Ube4a, Ubiquitin conjugation factor E4 A, Mus musculus

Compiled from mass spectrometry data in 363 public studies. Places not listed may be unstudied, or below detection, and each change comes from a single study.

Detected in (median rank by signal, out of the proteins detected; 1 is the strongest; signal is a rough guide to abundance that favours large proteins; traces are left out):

MIN6 cells: no. 270 of 8300 (1 study)
lacrimal gland: no. 610 of 1500 (1 study)
round spermatids: no. 1300 of 6100 (2 studies, 1100 to 1600)
embryo head: no. 1800 of 7400 (1 study)
reticulocytes: no. 1100 of 2700 (1 study)
NSC-34 cells: no. 1700 of 6300 (1 study)
podocytes: no. 1900 of 7400 (1 study)
forebrain: no. 2000 of 7600 (1 study)
nucleus accumbens: no. 1700 of 5400 (1 study)
MH22a cells: no. 1900 of 6300 (1 study)
sperm: no. 1500 of 4200 (3 studies, 960 to 2000)
testis: no. 1800 of 5500 (8 studies, middle half 1300 to 2200)
cortical astrocytes: no. 2000 of 6500 (1 study)
lung adenocarcinoma cells: no. 1800 of 5500 (1 study)
spinal cord: no. 1800 of 5400 (2 studies, 1500 to 2100)
cardiac outflow tract: no. 2000 of 6200 (1 study)
thalamus: no. 2400 of 8800 (1 study)
activated CD4+ T cells: no. 1800 of 4600 (2 studies, 1600 to 1900)
Ba/F3 cells: no. 2000 of 5300 (2 studies, 1900 to 2100)
quadriceps muscle: no. 1900 of 4700 (2 studies, 1800 to 2000)
glomeruli: no. 2700 of 9700 (1 study)
N9 microglia: no. 2200 of 6300 (1 study)
spermatocytes: no. 2300 of 7000 (1 study)
liver endothelial cells: no. 1800 of 4100 (1 study)
subcutaneous adipose tissue: no. 2600 of 8700 (1 study)
GT1-7 cells: no. 1900 of 4200 (1 study)
blood myeloid cells: no. 2300 of 6000 (1 study)
fibroblasts: no. 2600 of 7900 (1 study)
preosteoclasts: no. 2200 of 5600 (1 study)
dorsal root ganglion: no. 2600 of 7900 (3 studies, 2300 to 3000)
hippocampal neurons: no. 2600 of 7300 (2 studies, 2300 to 2800)
B cells: no. 2300 of 6000 (3 studies, 2100 to 3400)
Th2 cells: no. 2600 of 7200 (2 studies, 1400 to 3700)
gastrocnemius muscle: no. 2100 of 4700 (2 studies, 1600 to 2500)
activated B cells: no. 2700 of 7800 (2 studies, 2000 to 3400)
visceral adipose tissue: no. 2900 of 8700 (1 study)
ileum: no. 2500 of 6100 (1 study)
kidney glomerulus: no. 3000 of 8800 (1 study)
liver: no. 2300 of 5300 (64 studies, middle half 2000 to 2700)
hepatocytes: no. 2600 of 6600 (3 studies, 2300 to 2900)
bone marrow: no. 2800 of 7600 (2 studies, 2200 to 3400)
liver sinusoidal endothelial cells: no. 2600 of 6500 (1 study)
neocortex: no. 2300 of 5100 (1 study)
mini-oocytes: no. 2600 of 6000 (1 study)
B16-F10 cells: no. 2900 of 7400 (1 study)
cortex: no. 2700 of 6700 (1 study)
spinal cord neural stem cells: no. 2400 of 5400 (1 study)
adipose tissue: no. 2700 of 6500 (1 study)
cortical neurons: no. 2600 of 6000 (5 studies, 1900 to 3700)
pancreas: no. 2800 of 7000 (3 studies, 660 to 3400)
MII oocytes: no. 2400 of 5200 (3 studies, 1600 to 3000)
hypothalamus: no. 2800 of 6700 (4 studies, 2700 to 3200)
pericytes: no. 2400 of 5000 (1 study)
astrocytes: no. 2800 of 6800 (2 studies, 2200 to 3500)
cultured hippocampal neurons: no. 2300 of 4400 (1 study)
heart left ventricle: no. 2500 of 5100 (2 studies, 2300 to 2700)
primary neurons: no. 3400 of 9200 (1 study)
muscle: no. 2100 of 3500 (1 study)
neural stem cells: no. 2800 of 6500 (2 studies, 2500 to 3200)
dentate gyrus: no. 2400 of 4700 (1 study)
proximal colon: no. 2800 of 5900 (1 study)
cerebral cortex: no. 2900 of 6700 (6 studies, 1900 to 4000)
corpus callosum: no. 2600 of 5100 (2 studies, 2400 to 2800)
lung tumor: no. 2600 of 5000 (2 studies, 2200 to 3000)
granulosa cells: no. 2100 of 3200 (1 study)
sciatic nerve: no. 3000 of 6700 (4 studies, 1900 to 4000)
colon epithelium (Mus musculus with Citrobacter rodentium): no. 2900 of 6300 (1 study)
intestinal organoids: no. 2700 of 5300 (2 studies, 2200 to 3200)
tenocytes: no. 2900 of 6200 (1 study)
bEnd.3 cells: no. 2800 of 5600 (1 study)
distal colon: no. 2900 of 6000 (1 study)
neural retina: no. 2900 of 6200 (2 studies, 2800 to 3100)
epididymal white adipose tissue: no. 2900 of 6200 (3 studies, 1400 to 3400)
full-grown oocytes: no. 2300 of 3800 (2 studies, 2100 to 2500)
bone marrow neutrophils: no. 2400 of 4200 (1 study)
lung neutrophils: no. 2400 of 4000 (2 studies, 2100 to 2700)
spleen: no. 3300 of 7800 (8 studies, middle half 2800 to 3700)
brown adipose tissue: no. 2900 of 6000 (5 studies, 970 to 4000)
blood progenitor cells: no. 3400 of 8300 (1 study)
anterior presomitic mesoderm: no. 3300 of 7500 (1 study)
soleus muscle: no. 2700 of 5000 (3 studies, 2400 to 3500)
somites: no. 3300 of 7500 (1 study)
prefrontal cortex: no. 3000 of 6200 (3 studies, 2500 to 3300)
Th17 cells: no. 3000 of 6000 (1 study)
C2C12 cells: no. 3200 of 7200 (1 study)
pancreatic epithelial cells: no. 2800 of 5400 (1 study)
submandibular gland: no. 2400 of 3900 (1 study)
hippocampus: no. 2800 of 5200 (19 studies, middle half 2300 to 3400)
late 1-cell embryo: no. 2800 of 5200 (2 studies, 2700 to 2900)
kidney: no. 2900 of 5800 (19 studies, middle half 2100 to 3400)
oocytes: no. 2300 of 3700 (3 studies, 2000 to 2400)
LM3 cells: no. 3000 of 5800 (1 study)
spleen B cells: no. 3000 of 5900 (2 studies, 2600 to 3400)
pluripotent stem cells: no. 3300 of 7000 (1 study)
Hepa 1-6 cells: no. 3500 of 7800 (1 study)
colon epithelial cells: no. 3300 of 6800 (3 studies, 3000 to 3900)
late 2-cell embryo: no. 2900 of 5200 (2 studies, 2800 to 3000)
lung: no. 3200 of 6500 (12 studies, middle half 2900 to 3700)
MutuDC cells: no. 3200 of 6400 (1 study)
skin fibroblasts: no. 2900 of 5400 (1 study)
brain endothelial cells: no. 3000 of 5500 (3 studies, 2700 to 3300)
midbrain: no. 2900 of 5100 (1 study)
brain: no. 3100 of 6000 (28 studies, middle half 2400 to 3300)
alveolar macrophages: no. 2600 of 4000 (1 study)
embryonic cerebral cortex: no. 3200 of 6200 (2 studies, 3000 to 3300)
posterior presomitic mesoderm: no. 3500 of 7400 (1 study)
spermatogonia: no. 3500 of 7300 (1 study)
pancreatic islets: no. 3700 of 8400 (3 studies, 2600 to 4500)
calvarial osteoblasts: no. 2900 of 4800 (1 study)
spinal cord stem cell cultures: no. 3600 of 7700 (1 study)
forepaw: no. 2400 of 3500 (1 study)
AML cells: no. 3100 of 5600 (1 study)
spinal cord macrophages: no. 3800 of 8400 (1 study)
activated splenocytes: no. 3000 of 5000 (1 study)
naive CD4+ T cells: no. 2800 of 4500 (1 study)
pelvis: no. 3300 of 6100 (1 study)
embryo: no. 3100 of 5400 (2 studies, 2300 to 3900)
CD4+ T cells: no. 3600 of 7100 (6 studies, 2700 to 4800)
hepatoma cells: no. 3900 of 8600 (1 study)
striatum: no. 3300 of 6100 (6 studies, 2400 to 3600)
embryonic fibroblasts: no. 3500 of 6600 (12 studies, middle half 2900 to 4000)
gonadal white adipocytes: no. 3700 of 7600 (1 study)
sublingual gland: no. 2700 of 3900 (1 study)
cytotoxic T cells: no. 3500 of 6600 (5 studies, 2900 to 4000)
gonadal adipose tissue: no. 3400 of 6400 (1 study)
B16 cells: no. 3200 of 5600 (1 study)
retina: no. 3000 of 4800 (7 studies, 1100 to 5000)
T cells: no. 3600 of 6800 (2 studies, 2900 to 4200)
circle of Willis: no. 2800 of 4000 (1 study)
cortical cultures: no. 2900 of 4200 (1 study)
bone marrow pro/pre-B cells: no. 2900 of 4200 (1 study)
bone marrow-derived macrophages: no. 3500 of 6300 (5 studies, 2200 to 4100)
IMG microglial cells: no. 3900 of 7700 (2 studies, 3200 to 4600)
nucleus pulposus: no. 2900 of 4300 (1 study)
forearm bone: no. 3600 of 6400 (1 study)
heart: no. 3100 of 4900 (8 studies, middle half 2500 to 3300)
thymus: no. 4000 of 7900 (2 studies, 3600 to 4400)
immortalized bone marrow-derived macrophages: no. 3300 of 5400 (2 studies, 2700 to 3800)
ovary: no. 3700 of 6900 (2 studies, 2700 to 4800)
embryonic stem cells: no. 3800 of 7200 (5 studies, 3700 to 4900)
subcutaneous white adipose tissue: no. 3500 of 6100 (3 studies, 3100 to 4000)
intestine: no. 4100 of 8000 (1 study)
primary myoblasts: no. 3600 of 6000 (1 study)
femur: no. 3600 of 6200 (1 study)
small intestine epithelium: no. 3200 of 4900 (1 study)
cerebellum: no. 3800 of 6600 (5 studies, 3200 to 4200)
intestinal epithelial cells: no. 4000 of 7300 (1 study)
bone marrow inflammatory monocytes: no. 3800 of 6700 (1 study)
microglia: no. 3800 of 6700 (6 studies, 3000 to 4700)
lymph node T cells: no. 3900 of 7000 (1 study)
colon: no. 4300 of 8200 (4 studies, 2000 to 4900)
CD8+ T cells: no. 3900 of 6800 (9 studies, middle half 3600 to 4100)
stomach: no. 4100 of 7700 (3 studies, 3600 to 4400)
blastocyst: no. 3400 of 5200 (2 studies, 3000 to 3800)
BV-2 cells: no. 4300 of 8100 (1 study)
cultured microglia: no. 4000 of 7000 (1 study)
skeletal muscle: no. 3600 of 5600 (4 studies, 2100 to 4300)
kidney tubules: no. 3800 of 6100 (2 studies, 3600 to 3900)
γδT17 cells: no. 3800 of 6100 (1 study)
LLC cells: no. 3600 of 5500 (1 study)
paw skin: no. 4100 of 6900 (2 studies, 4000 to 4200)
RAW264.7 cells: no. 3700 of 5700 (2 studies, 3500 to 4000)
mast cells: no. 4000 of 6600 (1 study)
BMA3.1A7 cells: no. 3700 of 5500 (1 study)
J774A.1 cells: no. 3900 of 5900 (1 study)
diaphragm: no. 4000 of 6100 (1 study)
large intestine: no. 4300 of 7300 (1 study)
lung fibroblasts: no. 4300 of 7100 (1 study)
muscle stem cells: no. 3900 of 5900 (2 studies, 3300 to 4600)
thoracic aorta: no. 4600 of 7900 (1 study)
peritoneal macrophages: no. 4300 of 6800 (1 study)
splenic red pulp macrophages: no. 4400 of 6400 (1 study)
ML-1 cells: no. 4600 of 7000 (1 study)

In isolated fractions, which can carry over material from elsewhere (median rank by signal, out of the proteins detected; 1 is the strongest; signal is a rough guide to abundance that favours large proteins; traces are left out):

hippocampus, cytosol: no. 560 of 7800 (1 study)
cerebral cortex, cytosol: no. 610 of 8200 (1 study)
hippocampus, synaptosomes: no. 970 of 8100 (1 study)
cerebral cortex, synaptosomes: no. 1000 of 8100 (1 study)
brain endothelial cells, extracellular vesicles: no. 1200 of 4900 (1 study)
liver, cytoplasm: no. 1600 of 6600 (1 study)
cerebral cortex, synaptoneurosomes: no. 2100 of 8600 (1 study)

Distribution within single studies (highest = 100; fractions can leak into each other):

liver 100, brain 63, kidney 57
dorsal root ganglion 100, sciatic nerve 69, dorsal spinal cord 48, paw skin 37

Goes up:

mouse embryonic stem cell-derived gastruloids | 72 h vs 0 h | 1.6× (n=3)
mouse embryonic stem cell-derived gastruloids | 96 h vs 0 h | 1.7× (n=3)
mouse embryonic stem cell-derived gastruloids | 120 h vs 0 h | 1.6× (n=3)
liver of C57BL/6J mice | 4 weeks vs 1 week of age | 1.6× (n=10)
cytoplasmic fraction of livers from 3-month-old C57BL/6 mice | hepatocyte-specific Atg7 knockout vs control | 1.7×
cytoplasmic fraction of livers from 3-month-old C57BL/6 mice | hepatocyte Atg7 knockout with p62 S351A vs control | 1.6×
allograft tumors of mouse melanoma cells grown in C57BL/6 mice | Ndufs4 knockout vs non-targeting control | 1.4× (n=4)
primary hepatocytes isolated from liver of adult male C57BL/6NTac mice and 2D-cultured vs liver of adult male C57BL/6NTac mice | 24 h 2D culture of primary hepatocytes vs whole liver | 1.7× (n=8)
primary myoblasts isolated from mouse gastrocnemius muscle and expanded in culture | ERK inhibitor (24 h) vs DMSO | 1.8× (n=3)

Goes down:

primary B cells from mouse lymph nodes | activated vs naive | 1.5× (n=3)
immortalized mouse embryonic fibroblasts | Lonp1 siRNA knockdown (48 h) vs non-targeting siRNA | quantified only in control (n=3)
immortalized mouse embryonic fibroblasts | Clpp knockout plus Lonp1 knockdown vs control | quantified only in control (n=3)
immortalized mouse embryonic fibroblasts | Lonp1 siRNA knockdown vs non-targeting siRNA, both in Clpp knockout cells | quantified only in CLPP KO (n=3)
mouse embryonic stem cells (E14TG2a) differentiated towards epiblast-like cells | 48 h of epiblast-like cell induction vs untreated | 1.5× (n=4)
liver of C57BL/6N-background mice | Apc/Smad4 intestinal cancer cachexia vs wild-type littermates, females | 1.7× (n=2)
mouse oocytes and preimplantation embryos | morula vs 8-cell embryo | 1.6× (n=3)
oocytes isolated from mouse ovaries | postnatal day 5 vs day 2 | 1.5× (n=6)
testis of six-week-old male C57 mice | NHWD870 (4 mg/kg, 3 weeks) vs untreated | 1.3× (n=3)

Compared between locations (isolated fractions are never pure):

extracellular vesicles from mouse 4T1 breast cancer cells | MoVes vs small EVs | 1.6× lower (n=3)
extracellular vesicles from mouse 4T1 breast cancer cells | MoVes vs large EVs | 2.3× lower (n=3)
Mus musculus | dorsal spinal cord vs dorsal root ganglia | 2.1× lower (n=6)
Mus musculus nuclear extract | kidney vs liver, ZT4 | 1.6× lower (n=3)
Mus musculus | liver vs brain | 1.6× higher (n=2)
Mus musculus | liver vs brain | 1.4× higher (n=2)
Mus musculus nuclear extract | lung vs liver, ZT7 | 1.9× lower (n=3)